== Xenopus tropicalis Atlastin GTPase 3 (atl3) ==

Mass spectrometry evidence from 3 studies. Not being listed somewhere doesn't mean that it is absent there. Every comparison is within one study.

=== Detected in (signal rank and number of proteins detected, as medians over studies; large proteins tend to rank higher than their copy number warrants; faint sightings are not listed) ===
- embryo | no. 530 of 1900 (1 study)
- toe tip | no. 640 of 2300 (1 study)
- back skin | no. 650 of 2100 (1 study)
- toe tip with claw | no. 760 of 2100 (1 study)

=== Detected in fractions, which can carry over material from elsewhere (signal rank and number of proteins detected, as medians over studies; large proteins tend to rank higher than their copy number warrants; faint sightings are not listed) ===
- skin, stratum corneum | no. 240 of 1200 (1 study)